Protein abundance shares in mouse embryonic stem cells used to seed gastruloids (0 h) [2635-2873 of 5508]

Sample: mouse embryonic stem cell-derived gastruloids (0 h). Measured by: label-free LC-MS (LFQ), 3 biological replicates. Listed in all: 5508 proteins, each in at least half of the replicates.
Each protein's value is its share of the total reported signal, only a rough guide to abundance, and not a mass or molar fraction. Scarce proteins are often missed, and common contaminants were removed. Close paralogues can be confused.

Symbol	Name	Abundance (ppm)	Found in
Chlsn	Cholesin	34	3/3
Pipox	Peroxisomal sarcosine oxidase	34	3/3
Mrpl45	Large ribosomal subunit protein mL45	34	3/3
Ubr1	E3 ubiquitin-protein ligase UBR1	34	3/3
Ppil4	Peptidyl-prolyl cis-trans isomerase-like 4	34	3/3
Nelfb	Negative elongation factor B	34	3/3
Cetn2	Centrin-2	34	3/3
Mtcl1	Microtubule cross-linking factor 1	34	3/3
Mfn1	Mitofusin-1	34	3/3
Mtmr9	Myotubularin-related protein 9	34	3/3
Strn4	Striatin-4	34	3/3
Sars2	Serine--tRNA ligase, mitochondrial	34	3/3
Mrpl9	Large ribosomal subunit protein bL9m	34	3/3
Trmt112	Multifunctional methyltransferase subunit TRM112-like protein	34	3/3
Mrpl19	Large ribosomal subunit protein bL19m	34	3/3
Mecr	Enoyl-[acyl-carrier-protein] reductase, mitochondrial	34	3/3
Ppm1f	Protein phosphatase 1F	34	3/3
Wipi2	WD repeat domain phosphoinositide-interacting protein 2	34	3/3
H2bu2/H2bc26/H2bc21	H2B.U histone 2	34	3/3
Paip1	Polyadenylate-binding protein-interacting protein 1	34	3/3
Map2k2	Dual specificity mitogen-activated protein kinase kinase 2	33	3/3
Mthfd2	Bifunctional methylenetetrahydrofolate dehydrogenase/cyclohydrolase, mitochondrial	33	3/3
Kgd4	Alpha-ketoglutarate dehydrogenase component 4	33	3/3
Sall2	Sal-like protein 2	33	3/3
Scaf11	SR-related CTD-associated factor 11	33	3/3
Spc25	Kinetochore protein Spc25	33	3/3
Trmt61a	tRNA (adenine(58)-N(1))-methyltransferase catalytic subunit TRMT61A	33	3/3
Add1	Alpha-adducin	33	3/3
Alpl	Alkaline phosphatase, tissue-nonspecific isozyme	33	3/3
Ppil2	RING-type E3 ubiquitin-protein ligase PPIL2	33	3/3
Setdb1	Histone-lysine N-methyltransferase SETDB1	33	3/3
Nedd4l	E3 ubiquitin-protein ligase NEDD4-like	33	3/3
Lrch4	Leucine-rich repeat and calponin homology domain-containing protein 4	33	3/3
Scrn2	Secernin-2	33	3/3
Mga	MAX gene-associated protein	33	3/3
Tmx3	Protein disulfide-isomerase TMX3	33	3/3
Tut4	Terminal uridylyltransferase 4	33	3/3
Cc2d1b	Coiled-coil and C2 domain-containing protein 1B	33	3/3
Krt7	Keratin, type II cytoskeletal 7	33	3/3
Chchd6	MICOS complex subunit Mic25	33	3/3
Gls	Glutaminase kidney isoform, mitochondrial	33	3/3
Gmppb	Mannose-1-phosphate guanylyltransferase catalytic subunit beta	33	3/3
Ttn	Titin	33	2/3
Pals2	Protein PALS2	33	3/3
Nubp2	Cytosolic Fe-S cluster assembly factor NUBP2	33	3/3
Larp4b	La-related protein 4B	33	3/3
Ppif	Peptidyl-prolyl cis-trans isomerase F, mitochondrial	33	3/3
Ppa2	Inorganic pyrophosphatase 2, mitochondrial	33	3/3
Rap1a	Ras-related protein Rap-1A	33	3/3
Fis1	Mitochondrial fission 1 protein	33	3/3
Rnaseh2b	Ribonuclease H2 subunit B	33	3/3
Rexo2	Oligoribonuclease, mitochondrial	32	3/3
Preb	Guanine nucleotide-exchange factor SEC12	32	3/3
Srgap2	SLIT-ROBO Rho GTPase-activating protein 2	32	3/3
Ap2s1	AP-2 complex subunit sigma	32	3/3
Cdc40	Pre-mRNA-processing factor 17	32	3/3
Smc5	Structural maintenance of chromosomes protein 5	32	3/3
Cpsf4	Cleavage and polyadenylation specificity factor subunit 4	32	3/3
Septin6	Septin-6	32	3/3
Nptn	Neuroplastin	32	3/3
Agk	Acylglycerol kinase, mitochondrial	32	3/3
Brd3	Bromodomain-containing protein 3	32	3/3
Fto	Alpha-ketoglutarate-dependent dioxygenase FTO	32	3/3
Naxe	NAD(P)H-hydrate epimerase	32	3/3
Baiap2	BAR/IMD domain-containing adapter protein 2	32	3/3
Inppl1	Phosphatidylinositol 3,4,5-trisphosphate 5-phosphatase 2	32	3/3
Ahcyl2	Putative adenosylhomocysteinase 3	32	3/3
Vps53	Vacuolar protein sorting-associated protein 53 homolog	32	3/3
Capns1	Calpain small subunit 1	32	3/3
Wdr76	WD repeat-containing protein 76	32	3/3
Gcdh	Glutaryl-CoA dehydrogenase, mitochondrial	32	3/3
Fkbp10	Peptidyl-prolyl cis-trans isomerase FKBP10	32	3/3
Trappc3	Trafficking protein particle complex subunit 3	32	3/3
Cox15	Heme A synthase COX15	32	3/3
Eny2	Transcription and mRNA export factor ENY2	32	3/3
Rnf20	E3 ubiquitin-protein ligase BRE1A	32	3/3
Tmem41b	Transmembrane protein 41B	32	3/3
Rrp15	RRP15-like protein	32	3/3
Gtf3c4	General transcription factor 3C polypeptide 4	32	3/3
Kri1	Protein KRI1 homolog	32	3/3
Ankle2	Ankyrin repeat and LEM domain-containing protein 2	32	3/3
Rybp	RING1 and YY1-binding protein	32	3/3
Ptprf	Receptor-type tyrosine-protein phosphatase F	32	3/3
Sccpdh	Saccharopine dehydrogenase-like oxidoreductase	32	3/3
Zc3h13	Zinc finger CCCH domain-containing protein 13	32	3/3
Babam2	BRISC and BRCA1-A complex member 2	32	3/3
Isoc1	Isochorismatase domain-containing protein 1	32	3/3
Pik3r4	Phosphoinositide 3-kinase regulatory subunit 4	32	3/3
Epb41	Protein 4.1	32	3/3
Dnajc10	DnaJ homolog subfamily C member 10	32	3/3
Dck	Deoxycytidine kinase	32	3/3
Armc1	Armadillo repeat-containing protein 1	32	3/3
Sf3b4	Splicing factor 3B subunit 4	32	3/3
Pdk1	[Pyruvate dehydrogenase (acetyl-transferring)] kinase isozyme 1, mitochondrial	32	3/3
Sh3bgrl	Adapter Sh3bgrl	32	3/3
Rhox5	Homeobox protein Rhox5	32	3/3
Pphln1	Periphilin-1	32	3/3
Slc12a7	Solute carrier family 12 member 7	31	3/3
Rprd2	Regulation of nuclear pre-mRNA domain-containing protein 2	31	3/3
Sap130	Histone deacetylase complex subunit SAP130	31	3/3
Irgm1	Interferon-gamma-inducible GTPase Ifggd3 protein	31	3/3
Tsg101	Tumor susceptibility gene 101 protein	31	3/3
Maz	Myc-associated zinc finger protein	31	3/3
Lamtor1	Ragulator complex protein LAMTOR1	31	3/3
Znf326	DBIRD complex subunit ZNF326	31	3/3
Rtn1	Reticulon-1	31	3/3
Agpat4	1-acyl-sn-glycerol-3-phosphate acyltransferase delta	31	3/3
Xrn1	5'-3' exoribonuclease 1	31	3/3
Dvl2	Segment polarity protein dishevelled homolog DVL-2	31	3/3
Wasl	Actin nucleation-promoting factor WASL	31	3/3
Sap30bp	SAP30-binding protein	31	3/3
Lemd3	Inner nuclear membrane protein Man1	31	3/3
Nelfa	Negative elongation factor A	31	3/3
Dgka	Diacylglycerol kinase alpha	31	3/3
Cdk5rap3	CDK5 regulatory subunit-associated protein 3	31	3/3
Mob1a	MOB kinase activator 1A	31	3/3
Cdkn2aip	CDKN2A-interacting protein	31	3/3
Mrpl49	Large ribosomal subunit protein mL49	31	3/3
Rer1	Protein RER1	31	3/3
Alox15	Polyunsaturated fatty acid lipoxygenase ALOX15	31	3/3
Mrpl44	Large ribosomal subunit protein mL44	31	3/3
Cbs	Cystathionine beta-synthase	31	3/3
Prkaa1	5'-AMP-activated protein kinase catalytic subunit alpha-1	31	3/3
Riok2	Serine/threonine-protein kinase RIO2	31	3/3
Cnot2	CCR4-NOT transcription complex subunit 2	31	3/3
Mob4	MOB-like protein phocein	31	3/3
Mrps6	Small ribosomal subunit protein bS6m	31	3/3
Spag5	Sperm-associated antigen 5	31	3/3
Pam16	Mitochondrial import inner membrane translocase subunit TIM16	31	3/3
Nme4	Nucleoside diphosphate kinase, mitochondrial	31	3/3
Ppfia1	Ppfia1 protein	31	3/3
Ubxn4	UBX domain-containing protein 4	31	3/3
Txndc9	Thioredoxin domain-containing protein 9	31	3/3
Ethe1	Persulfide dioxygenase ETHE1, mitochondrial	31	3/3
Pus10	tRNA pseudouridine synthase Pus10	31	3/3
Taco1	Translational activator of cytochrome c oxidase 1	31	3/3
Erap1	Endoplasmic reticulum aminopeptidase 1	31	3/3
Vps28	Vacuolar protein sorting-associated protein 28 homolog	31	3/3
Adprs	ADP-ribosylhydrolase ARH3	31	3/3
Abcf3	ATP-binding cassette sub-family F member 3	31	3/3
Pdhx	Pyruvate dehydrogenase protein X component, mitochondrial	31	3/3
Pias4	E3 SUMO-protein ligase PIAS4	31	3/3
Prpf38b	Pre-mRNA-splicing factor 38B	31	3/3
Rcn1	Reticulocalbin-1	31	3/3
Prmt7	Protein arginine N-methyltransferase 7	31	3/3
Dip2b	Disco-interacting protein 2 homolog B	30	3/3
Dock6	Dedicator of cytokinesis protein 6	30	3/3
Icam1	Intercellular adhesion molecule 1	30	3/3
Iws1	Protein IWS1 homolog	30	3/3
Abcd3	ATP-binding cassette sub-family D member 3	30	3/3
Map3k4	Mitogen-activated protein kinase kinase kinase 4	30	3/3
Tmem11	Transmembrane protein 11, mitochondrial	30	3/3
Nfs1	Cysteine desulfurase	30	3/3
Asph	Aspartyl/asparaginyl beta-hydroxylase	30	3/3
Mydgf	Myeloid-derived growth factor	30	3/3
Pcbp4	Poly(rC)-binding protein 4	30	3/3
Atg3	Ubiquitin-like-conjugating enzyme ATG3	30	3/3
Brox	BRO1 domain-containing protein BROX	30	3/3
Rap2c	Ras-related protein Rap-2c	30	3/3
AU018091	Expressed sequence AU018091	30	3/3
Pmm2	Phosphomannomutase 2	30	3/3
Sik3	Serine/threonine-protein kinase SIK3	30	3/3
Polr1g	DNA-directed RNA polymerase I subunit RPA34	30	3/3
Bcar1	Breast cancer anti-estrogen resistance protein 1	30	3/3
Epcam	Epithelial cell adhesion molecule	30	3/3
Cfl2	Cofilin-2	30	3/3
Ppil3	Peptidyl-prolyl cis-trans isomerase-like 3	30	3/3
Phc1	Polyhomeotic-like protein 1	30	3/3
Gtf2h2	General transcription factor IIH subunit 2	30	3/3
Ctbp1	C-terminal-binding protein 1	30	3/3
Safb2	Scaffold attachment factor B2	30	3/3
Dna2	DNA replication ATP-dependent helicase/nuclease DNA2	30	3/3
Mrpl21	Large ribosomal subunit protein bL21m	30	3/3
Mrfap1	MORF4 family-associated protein 1	30	3/3
Arhgap35	Rho GTPase-activating protein 35	30	3/3
Nbn	Nibrin	30	3/3
Ccdc93	Coiled-coil domain-containing protein 93	30	3/3
Sugp1	SURP and G-patch domain-containing protein 1	30	3/3
Mrps35	Small ribosomal subunit protein mS35	30	3/3
Nsrp1	Nuclear speckle splicing regulatory protein 1	30	3/3
Memo1	Protein MEMO1	30	3/3
Fblim1	Filamin-binding LIM protein 1	30	3/3
Bend3	BEN domain-containing protein 3	29	3/3
Gm6710	Predicted gene 14391	29	3/3
Pex19	Peroxisomal biogenesis factor 19	29	3/3
Ranbp10	Ran-binding protein 10	29	3/3
Dctn4	Dynactin subunit 4	29	3/3
Arid3b	AT-rich interactive domain-containing protein 3B	29	3/3
Smtnl2	Smoothelin-like protein 2	29	3/3
Nelfcd	Negative elongation factor D	29	3/3
Pak4	Serine/threonine-protein kinase PAK 4	29	3/3
Mrps18b	Small ribosomal subunit protein mS40	29	3/3
Atl3	Atlastin-3	29	3/3
Sec11a	Signal peptidase complex catalytic subunit SEC11A	29	3/3
Utp25	U3 small nucleolar RNA-associated protein 25 homolog	29	3/3
Asah1	Acid ceramidase	29	3/3
Trappc11	Trafficking protein particle complex subunit 11	29	3/3
Oard1	ADP-ribose glycohydrolase OARD1	29	3/3
Dnajc17	DnaJ homolog subfamily C member 17	29	3/3
Prcp	Lysosomal Pro-X carboxypeptidase	29	3/3
Sh3glb1	Endophilin-B1	29	3/3
Parp9	Protein mono-ADP-ribosyltransferase PARP9	29	3/3
Bola1	BolA-like protein 1	29	3/3
Lrr1	Leucine-rich repeat protein 1	29	3/3
Cd2bp2	CD2 antigen cytoplasmic tail-binding protein 2	29	3/3
Ndufa5	NADH dehydrogenase [ubiquinone] 1 alpha subcomplex subunit 5	29	3/3
Wrnip1	ATPase WRNIP1	29	3/3
Smg1	Serine/threonine-protein kinase SMG1	29	3/3
Lancl2	LanC-like protein 2	29	3/3
Atp6v1d	V-type proton ATPase subunit D	29	3/3
Ehmt2	Histone-lysine N-methyltransferase EHMT2	29	3/3
Eif1ad	Probable RNA-binding protein EIF1AD	29	3/3
Taf6	Transcription initiation factor TFIID subunit 6	29	3/3
Ppp2r5a	Serine/threonine-protein phosphatase 2A 56 kDa regulatory subunit alpha isoform	29	3/3
Pip4k2b	Phosphatidylinositol 5-phosphate 4-kinase type-2 beta	29	3/3
Chek2	Serine/threonine-protein kinase Chk2	29	3/3
Polr2g	DNA-directed RNA polymerase II subunit RPB7	29	3/3
Rbm5	RNA-binding protein 5	29	3/3
Dcaf8	DDB1- and CUL4-associated factor 8	29	3/3
Mogs	Mannosyl-oligosaccharide glucosidase	29	3/3
Cep131	Centrosomal protein of 131 kDa	29	3/3
Smg6	Telomerase-binding protein EST1A	29	3/3
Raf1	RAF proto-oncogene serine/threonine-protein kinase	29	3/3
Rabep1	Rab GTPase-binding effector protein 1	29	3/3
Akap9	A-kinase anchor protein 9	29	3/3
Psmf1	Proteasome inhibitor PI31 subunit	29	3/3
Dcaf7	DDB1- and CUL4-associated factor 7	29	3/3
Mpdu1	Mannose-P-dolichol utilization defect 1 protein	29	3/3
Nipsnap2	Protein NipSnap homolog 2	29	3/3
Purb	Transcriptional regulator protein Pur-beta	29	3/3
Lsm14b	Protein LSM14 homolog B	29	3/3
Tmco1	Calcium load-activated calcium channel	29	3/3
Npl	N-acetylneuraminate lyase	29	3/3
Mettl2	tRNA N(3)-cytidine methyltransferase METTL2	29	3/3
Emc2	ER membrane protein complex subunit 2	29	3/3
Eif4enif1	Eukaryotic translation initiation factor 4E transporter	29	3/3
Spin1	Spindlin-1	29	3/3
Eef1akmt1	EEF1A lysine methyltransferase 1	29	3/3
Nusap1	Nucleolar and spindle-associated protein 1	29	3/3